**CASP1-TurboID versus plasma membrane TurboID-SYP122 proximity labelling in Arabidopsis thaliana roots [1-256 of 513]**

CASP1 is a Casparian strip membrane domain protein that scaffolds the endodermal plasma membrane band beneath the lignified Casparian strip. CASP1 fused to GFP and the biotin ligase TurboID was compared with a GFP-TurboID fused to the syntaxin SYP122, which spreads over the whole plasma membrane. Both were expressed from the endodermal CASP1 promoter. Roots of seedlings fed biotin for a day were extracted, and biotinylated proteins were captured on streptavidin beads.

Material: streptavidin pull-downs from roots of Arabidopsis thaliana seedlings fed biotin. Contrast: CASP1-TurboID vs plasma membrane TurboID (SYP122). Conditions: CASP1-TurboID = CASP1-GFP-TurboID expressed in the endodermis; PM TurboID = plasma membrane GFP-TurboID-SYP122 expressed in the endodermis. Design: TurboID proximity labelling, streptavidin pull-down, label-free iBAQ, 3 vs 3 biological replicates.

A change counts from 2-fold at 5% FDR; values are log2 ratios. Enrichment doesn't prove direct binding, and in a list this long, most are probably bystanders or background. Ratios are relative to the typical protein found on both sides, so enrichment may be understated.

Of 3341 proteins tested, 513 were enriched.

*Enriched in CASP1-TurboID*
- CASP3, Casparian strip membrane protein 3 | +7.7, q=6e-05
- NBR1, Protein NBR1 homolog | +6.6, q=4e-05
- CRWN1, Protein CROWDED NUCLEI 1 | +6.1, q=4e-06
- CYTB5-D, Cytochrome B5 isoform D | +6.0, q=4e-06
- CASP1, Casparian strip membrane protein 1 | +6.0, q=7e-07
- ATR2, NADPH--cytochrome P450 reductase 2 | +5.7, q=4e-06
- At4g30600, AT4g30600/F17I23_60 | +5.7, q=7e-05
- F1P2.160, Transcription regulator/ zinc ion binding protein | +5.5, q=0.0002
- MIP3, Sec1 family domain-containing protein MIP3 | +5.3, q=0.007
- PICC, Early endosome antigen | +5.2, q=7e-07
- MIP2, MAG2-interacting protein 2 | +5.2, q=0.0003
- CRWN4, Protein CROWDED NUCLEI 4 | +5.0, q=8e-05
- At5g14540, AT5G14540 protein | +4.9, q=7e-05
- ELD1, Glycosyltransferase-like KOBITO 1 | +4.9, q=0.0002
- UBP1A, Oligouridylate-binding protein 1A | +4.8, q=0.0006
- MAMYB, Transcription factor MAMYB | +4.8, q=4e-05
- At5g56900, Zinc finger CCCH domain-containing protein 64 | +4.7, q=9e-05
- At5g42570, Endoplasmic reticulum transmembrane protein | +4.6, q=9e-05
- UGGT, UDP-glucose:glycoprotein glucosyltransferase | +4.5, q=0.002
- SYP51, Syntaxin-51 | +4.4, q=3e-05
- PDR2, Probable manganese-transporting ATPase PDR2 | +4.2, q=0.0002
- GLDP1, Glycine dehydrogenase (decarboxylating) 1, mitochondrial | +4.2, q=0.02
- LDIP, Voltage-dependent L-type calcium channel subunit | +4.2, q=7e-05
- SMT3, 24-methylenesterol C-methyltransferase 3 | +4.2, q=4e-06
- PBL3, Probable serine/threonine-protein kinase PBL3 | +4.1, q=0.0002
- NMT1, Glycylpeptide N-tetradecanoyltransferase 1 | +4.0, q=5e-05
- At3g55600, At3g55600 | +4.0, q=0.0004
- CID7, Polyadenylate-binding protein-interacting protein 7 | +4.0, q=0.0003
- SMT2, 24-methylenesterol C-methyltransferase 2 | +3.9, q=4e-06
- MSBP1, Membrane steroid-binding protein 1 | +3.9, q=0.0002
- At1g21370, Transmembrane protein | +3.9, q=0.0002
- TOL1, TOM1-like protein 1 | +3.9, q=5e-05
- MMN10.21, K-stimulated pyrophosphate-energized sodium pump protein | +3.8, q=7e-05
- At2g24330, Uncharacterized protein At2g24330 | +3.8, q=0.0008
- FTIP4, FT-interacting protein 4 | +3.7, q=0.0002
- WIT2, WPP domain-interacting tail-anchored protein 2 | +3.7, q=0.0001
- GPAT9, Glycerol-3-phosphate acyltransferase 9 | +3.7, q=0.002
- BRR2C, DExH-box ATP-dependent RNA helicase DExH14 | +3.7, q=0.004
- PAS1, Peptidyl-prolyl cis-trans isomerase PASTICCINO1 | +3.6, q=8e-05
- CASP2, Casparian strip membrane protein 2 | +3.6, q=0.0003
- LPAT2, 1-acyl-sn-glycerol-3-phosphate acyltransferase 2 | +3.5, q=0.01
- EIN2, Ethylene-insensitive protein 2 | +3.4, q=9e-05
- CASP, Protein CASP | +3.4, q=0.0001
- PUF2, Paramyosin | +3.4, q=0.0004
- MRH10.6, Gb|AAD20086.1 | +3.4, q=0.004
- At1g30130, AT1G30130 protein | +3.3, q=0.0009
- ABCC14, ABC transporter C family member 14 | +3.3, q=0.001
- UXS4, UDP-glucuronic acid decarboxylase 4 | +3.3, q=0.0007
- LLR1, Di-glucose binding protein with Leucine-rich repeat domain-containing protein | +3.3, q=0.0001
- PUX10, Plant UBX domain-containing protein 10 | +3.2, q=7e-05
- RF298, Putative E3 ubiquitin-protein ligase RF298 | +3.2, q=0.0008
- RTNLB8, Reticulon-like protein B8 | +3.2, q=5e-05
- RTNLB5, Reticulon-like protein B5 | +3.2, q=0.0002
- TOL9, TOM1-like protein 9 | +3.2, q=7e-05
- PDIL5-4, Protein disulfide-isomerase 5-4 | +3.2, q=0.002
- F26O13.220, At3g51580 | +3.2, q=0.0003
- FKBP42, Peptidyl-prolyl cis-trans isomerase FKBP42 | +3.2, q=0.001
- UTR6, CMP-sialic acid transporter 3 | +3.2, q=0.0007
- At3g16200, DNA-directed RNA polymerase subunit beta | +3.1, q=0.0002
- TOL2, TOM1-like protein 2 | +3.1, q=0.0002
- OEP61, Outer envelope protein 61 | +3.1, q=7e-05
- T15C9_40, CAP-gly domain linker | +3.1, q=0.0003
- GBPL3, Guanylate-binding family protein | +3.1, q=7e-05
- At5g10780, ER membrane protein complex subunit 4 | +3.1, q=8e-05
- MEF14, Phosphoglycerate mutase family protein | +3.1, q=0.0004
- MSL10, Mechanosensitive ion channel protein 10 | +3.0, q=0.0002
- ATR1, NADPH--cytochrome P450 reductase 1 | +3.0, q=0.0006
- DAR1, Protein DA1-related 1 | +3.0, q=9e-05
- CBSDUF5, DUF21 domain-containing protein At5g52790 | +3.0, q=0.001
- At2g37050, Leucine-rich repeat protein kinase family protein | +3.0, q=0.008
- At2g21160, Translocon-associated protein subunit alpha | +2.9, q=8e-06
- CDKC-2/CDKC-1, Cyclin-dependent kinase C-2 | +2.9, q=0.001
- ECA2, Calcium-transporting ATPase 2, endoplasmic reticulum-type | +2.9, q=0.0003
- PEX22, Peroxisome biogenesis protein 22 | +2.9, q=4e-05
- LIP1, Small GTPase LIP1 | +2.8, q=0.0002
- MNF13.5, AT5g40510/MNF13_30 | +2.8, q=0.002
- PPI1, Proton pump-interactor 1 | +2.8, q=5e-05
- WSS1B, Zinc metalloproteinase-like protein | +2.8, q=0.02
- CKL10, Casein kinase 1-like protein 10 | +2.8, q=0.001
- CXE2, Probable carboxylesterase 2 | +2.8, q=0.001
- SKI2, DExH-box ATP-dependent RNA helicase DExH11 | +2.8, q=0.001
- TMN2, Transmembrane 9 superfamily member 2 | +2.8, q=0.0007
- RPL6B/RPL6C, Large ribosomal subunit protein eL6y | +2.8, q=0.0001
- ALDH22A1, Aldehyde dehydrogenase 22A1 | +2.7, q=0.0004
- T20N10_10, Ribosomal protein L1p/L10e family | +2.7, q=0.02
- At4g28300, Formin-like protein (DUF1421) | +2.7, q=0.001
- CRK10, Cysteine-rich receptor-like protein kinase 10 | +2.7, q=0.001
- HINT4, Bifunctional adenosine 5'-phosphosulfate phosphorylase/adenylylsulfatase HINT4 | +2.7, q=0.0006
- At1g73200, Testis-expressed sequence 2-like protein (DUF2404) | +2.7, q=7e-05
- SMT1, Cycloartenol-C-24-methyltransferase | +2.7, q=0.0003
- At5g66910, Probable disease resistance protein At5g66910 | +2.6, q=0.007
- At3g27325, GPI inositol-deacylase | +2.6, q=0.0003
- At4g22285, Ubiquitin C-terminal hydrolases superfamily protein | +2.6, q=0.006
- FUT12, Putative fucosyltransferase-like protein | +2.6, q=0.006
- PUX7, Plant UBX domain-containing protein 7 | +2.5, q=0.005
- XERO2, Dehydrin Xero 2 | +2.5, q=0.05
- MEE50, ARM repeat superfamily protein | +2.5, q=0.0008
- At3g20790, NAD(P)-binding Rossmann-fold superfamily protein | +2.5, q=0.01
- At3g15890, PTI1-like tyrosine-protein kinase At3g15890 | +2.5, q=0.002
- At1g66530, Arginine--tRNA ligase, cytoplasmic | +2.5, q=0.04
- SEC23F, Protein transport protein SEC23 F | +2.5, q=0.0001
- FOLD4, Bifunctional protein FolD 4, chloroplastic | +2.4, q=0.002
- CYP82F1, At2g25160 | +2.4, q=0.0001
- ACA1, Calcium-transporting ATPase 1 | +2.4, q=7e-05
- VPS9A, Vacuolar protein sorting-associated protein 9A | +2.4, q=0.0007
- SCYL2B, SCY1-like protein 2 B | +2.4, q=0.001
- RPT2B, 26S proteasome regulatory subunit 4 homolog B | +2.4, q=0.001
- PTB, Polypyrimidine tract-binding protein homolog 1 | +2.4, q=0.0007
- ECA1, Calcium-transporting ATPase 1, endoplasmic reticulum-type | +2.4, q=0.01
- RPT4A, 26S proteasome regulatory subunit 10B homolog A | +2.4, q=0.0001
- RH8, DEAD-box ATP-dependent RNA helicase 8 | +2.4, q=0.002
- At5g53180, Polypyrimidine tract-binding protein homolog 2 | +2.4, q=0.001
- RPT4B, 26S proteasome regulatory subunit S10B homolog B | +2.4, q=0.003
- SEC24C, Protein transport protein SEC24 C | +2.4, q=0.0007
- HPR2, Glyoxylate/hydroxypyruvate reductase A HPR2 | +2.4, q=0.008
- At3g51640, Stress response NST1-like protein | +2.4, q=0.002
- DYRKP-1, AT3g17750/MIG5_4 | +2.4, q=0.04
- At5g14170, SWI/SNF complex component SNF12 homolog | +2.4, q=0.02
- At4g10430, TMPIT-like protein | +2.4, q=0.02
- ALKBH10B, RNA demethylase ALKBH10B | +2.4, q=0.005
- RGLG2, E3 ubiquitin-protein ligase RGLG2 | +2.4, q=0.02
- CYTB5-E, Cytochrome b5 isoform E | +2.3, q=0.002
- RTNLB1, Reticulon-like protein B1 | +2.3, q=0.0002
- AAC2, ADP,ATP carrier protein 2, mitochondrial | +2.3, q=0.0002
- HOP2, Hsp70-Hsp90 organizing protein 2 | +2.3, q=0.04
- CID4, Polyadenylate-binding protein-interacting protein 4 | +2.3, q=0.01
- ATG11, Autophagy-related protein 11 | +2.3, q=0.002
- UGT86A2, UDP-glycosyltransferase 86A2 | +2.3, q=0.002

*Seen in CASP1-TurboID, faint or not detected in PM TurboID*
- At4g27120, DDRGK domain-containing protein 1 | 3/3 replicates
- CASP4, Casparian strip membrane protein 4 | 3/3 replicates
- HMG1, 3-hydroxy-3-methylglutaryl-coenzyme A reductase 1 | 3/3 replicates
- CYTB5-B, Cytochrome b5 isoform B | 3/3 replicates
- At2g25355, Ribosomal RNA-processing protein 40 | 3/3 replicates
- GCS1, Mannosyl-oligosaccharide glucosidase GCS1 | 3/3 replicates
- PEX4, Protein PEROXIN-4 | 3/3 replicates
- FEY, Dehydrogenase/reductase SDR family member FEY | 3/3 replicates
- At2g30930, Expressed protein | 3/3 replicates
- At5g20655, Vacuolar membrane protease | 3/3 replicates
- CAM4/CAM1, Calmodulin-4 | 3/3 replicates
- At1g53710, Calcineurin-like metallo-phosphoesterase superfamily protein | 3/3 replicates
- IAN9, Immune-associated nucleotide-binding protein 9 | 3/3 replicates
- HMG2, 3-hydroxy-3-methylglutaryl-coenzyme A reductase 2 | 3/3 replicates
- C50, Chaperone protein dnaJ 50 | 3/3 replicates
- ROD1, Phosphatidylcholine:diacylglycerol cholinephosphotransferase 1 | 3/3 replicates
- EMB3135, Harpin-induced protein | 3/3 replicates
- DAD1, Dolichyl-diphosphooligosaccharide--protein glycosyltransferase subunit DAD1 | 3/3 replicates
- MXC17.8, AT5g24690/MXC17_8 | 3/3 replicates
- COX1, Cytochrome c oxidase subunit 1 | 3/3 replicates
- WIT1, WPP domain-interacting tail-anchored protein 1 | 3/3 replicates
- MUK11.15, Nuclear transport factor 2 (NTF2) family protein | 3/3 replicates
- At1g27750, Ubiquitin system component Cue protein | 3/3 replicates
- RTNLB2, Reticulon-like protein B2 | 3/3 replicates
- RABA6A, Ras-related protein RABA6a | 3/3 replicates
- CYP705A8, Cytochrome P450, family 705, subfamily A, polypeptide 8 | 3/3 replicates
- At1g11905, Endoplasmic reticulum transmembrane protein | 3/3 replicates
- LNP22, At4g31080 | 3/3 replicates
- SUN1, SUN domain-containing protein 1 | 3/3 replicates
- GCS, ceramide glucosyltransferase | 3/3 replicates
- ACBP1, Acyl-CoA-binding domain-containing protein 1 | 3/3 replicates
- PRXIIC/PRXIID, Peroxiredoxin-2C | 3/3 replicates
- MSBP2, Membrane steroid-binding protein 2 | 3/3 replicates
- SYP81, Syntaxin-81 | 3/3 replicates
- At1g19370, F18O14.9 | 3/3 replicates
- CYP705A1, Cytochrome P450 705A1 | 3/3 replicates
- HISN1A, ATP phosphoribosyltransferase 1, chloroplastic | 3/3 replicates
- AVT6E, Amino acid transporter AVT6E | 3/3 replicates
- At2g19680, Copia-like retroelement pol polyprotein | 3/3 replicates
- VTL5, Vacuolar iron transporter homolog 2.1 | 3/3 replicates
- At3g01560, Proline-rich receptor-like kinase, putative (DUF1421) | 3/3 replicates
- PVA21, Vesicle-associated protein 2-1 | 3/3 replicates
- ALMT9, Aluminum-activated malate transporter 9 | 3/3 replicates
- At2g39630, Nucleotide-diphospho-sugar transferases superfamily protein | 3/3 replicates
- KMS1, Vacuole membrane protein KMS1 | 3/3 replicates
- WIP3, WPP domain-interacting protein 3 | 3/3 replicates
- ATSEC62, Translocation protein SEC62 | 3/3 replicates
- T19K24.17, Molybdenum cofactor sulfurase family protein | 3/3 replicates
- SUN2, SUN domain-containing protein 2 | 3/3 replicates
- LCB2a, Long chain base biosynthesis protein 2a | 3/3 replicates
- RPL7A, Large ribosomal subunit protein uL30z | 3/3 replicates
- LCV1/COV1, Protein LIKE COV 1 | 3/3 replicates
- PEX11C, Peroxisomal membrane protein 11C | 3/3 replicates
- At4g01897, At4g01897 | 3/3 replicates
- RPN9B, 26S proteasome non-ATPase regulatory subunit 13 homolog B | 3/3 replicates
- NBP35, Cytosolic Fe-S cluster assembly factor NBP35 | 3/3 replicates
- rps5, Small ribosomal subunit protein uS5c | 3/3 replicates
- RPL16, Large ribosomal subunit protein uL16m | 3/3 replicates
- SYP52, Syntaxin-52 | 3/3 replicates
- At1g03370, C2 and GRAM domain-containing protein At1g03370 | 3/3 replicates
- CBSDUF1, DUF21 domain-containing protein At4g14240 | 3/3 replicates
- At1g03290, ELKS/Rab6-interacting/CAST family protein | 3/3 replicates
- AVT1C, Amino acid transporter AVT1C | 3/3 replicates
- CRWN3, Protein CROWDED NUCLEI 3 | 3/3 replicates
- MJH22.6, Complex I assembly factor TIMMDC1, mitochondrial | 3/3 replicates
- SNX2B, Sorting nexin 2B | 3/3 replicates
- IMP1B, Mitochondrial ATP-independent inner membrane protease subunit 2 | 3/3 replicates
- DL3040W, protein-histidine N-methyltransferase | 3/3 replicates
- MDA7.6, Vesicle transport protein | 3/3 replicates
- EMB2444, Splicing factor 3B subunit 4 | 3/3 replicates
- SES1, Nucleophosmin | 3/3 replicates
- FLA1, Fasciclin-like arabinogalactan protein 1 | 3/3 replicates
- ACBP3, Acyl-CoA-binding domain-containing protein 3 | 3/3 replicates
- MAG2, RINT1-like protein MAG2 | 3/3 replicates
- ELCL, Protein ELC-like | 3/3 replicates
- RPT5B, 26S proteasome regulatory subunit 6A homolog B | 3/3 replicates
- SULTR4;1, Sulfate transporter 4.1, chloroplastic | 3/3 replicates
- 1g52420, AT3g15940/MVC8_7 | 3/3 replicates
- RPS2, Small ribosomal subunit protein uS2m | 3/3 replicates
- At5g53045, At5g53043 | 3/3 replicates
- AL2, PHD finger protein ALFIN-LIKE 2 | 3/3 replicates
- GAMMACA1, Gamma carbonic anhydrase 1, mitochondrial | 3/3 replicates
- MIZ1, Protein MIZU-KUSSEI 1 | 3/3 replicates
- SCL30, Serine/arginine-rich SC35-like splicing factor SCL30 | 3/3 replicates
- PDIL5-2, Protein disulfide-isomerase 5-2 | 3/3 replicates
- At2g18400, Putative ribosomal protein L6 | 3/3 replicates
- TOL5, TOM1-like protein 5 | 3/3 replicates
- PHOT1, Phototropin-1 | 3/3 replicates
- TOL6, TOM1-like protein 6 | 3/3 replicates
- KTI5, Kunitz trypsin inhibitor 5 | 3/3 replicates
- CYP705A27, Cytochrome P450, family 705, subfamily A, polypeptide 27 | 3/3 replicates
- At3g07180, GPI transamidase component PIG-S-like protein | 3/3 replicates
- MTG10.16, Post-GPI attachment to proteins factor 3 | 3/3 replicates
- PDAT1, Phospholipid:diacylglycerol acyltransferase 1 | 3/3 replicates
- CLC-B, Chloride channel protein CLC-b | 3/3 replicates
- MYN21.7, Transmembrane protein C9orf5 protein | 3/3 replicates
- PRS3, Ribose-phosphate pyrophosphokinase 3, chloroplastic | 3/3 replicates
- RABG2, Ras-related protein RABG2 | 3/3 replicates
- GMII, Alpha-mannosidase 2 | 3/3 replicates
- CIPK24, CBL-interacting serine/threonine-protein kinase 24 | 3/3 replicates
- At5g65910, BSD domain-containing protein | 3/3 replicates
- DIN4/BCDH BETA1, 2-oxoisovalerate dehydrogenase subunit beta 2, mitochondrial | 3/3 replicates
- ATNPC1-2, Patched family protein | 3/3 replicates
- DSK2B, Ubiquitin domain-containing protein DSK2b | 3/3 replicates
- LCMT1, Leucine carboxyl methyltransferase 1 homolog | 3/3 replicates
- GPI8, Peptidase C13 family | 3/3 replicates
- DGK1, Diacylglycerol kinase 1 | 3/3 replicates
- IPK2b, Inositol polyphosphate multikinase beta | 3/3 replicates
- MXC9.8, At5g12120 | 3/3 replicates
- MMG4.12, Eukaryotic aspartyl protease family protein | 3/3 replicates
- ALG11, GDP-Man:Man(3)GlcNAc(2)-PP-Dol alpha-1,2-mannosyltransferase | 3/3 replicates
- CYP81D11, Cytochrome P450 81D11 | 3/3 replicates
- AHK4, Histidine kinase 4 | 3/3 replicates
- At5g17530, phosphoglucomutase (alpha-D-glucose-1,6-bisphosphate-dependent) | 3/3 replicates
- PRMT12, Probable protein arginine N-methyltransferase 1.2 | 3/3 replicates
- MNB8.13, Large ribosomal subunit protein bL9c | 3/3 replicates
- DAAR2, Phenazine biosynthesis PhzC/PhzF protein | 3/3 replicates
- RBGD2, Putative RNA-binding protein | 3/3 replicates
- CYP705A22, Cytochrome P450 705A22 | 3/3 replicates
- At5g10050, At5g10050 | 3/3 replicates
- SPS3, Solanesyl diphosphate synthase 3, chloroplastic/mitochondrial | 3/3 replicates
- NPF2.9, Protein NRT1/ PTR FAMILY 2.9 | 3/3 replicates
- PAT24, Protein S-acyltransferase 24 | 3/3 replicates
- MNS3, Mannosyl-oligosaccharide 1,2-alpha-mannosidase MNS3 | 3/3 replicates
- WDR55, WD repeat-containing protein 55 | 3/3 replicates
- GTG2, GPCR-type G protein 2 | 3/3 replicates
- TRM61, tRNA (adenine(58)-N(1))-methyltransferase | 3/3 replicates
- PUX11, Plant UBX domain-containing protein 11 | 3/3 replicates

Other Casparian strip membrane domain proteins stand out: CASP3 is the most enriched row, and CASP4 was detected only with the CASP1 fusion, in line with CASPs assembling together. Many ER enzymes are also higher, including cytochrome b5 isoforms, NADPH–cytochrome P450 reductase ATR2, the sterol methyltransferases SMT2 and SMT3, UGGT and GCS1, probably because CASP1 passes through the secretory pathway. The nuclear envelope proteins CRWN1 and CRWN4 are also enriched.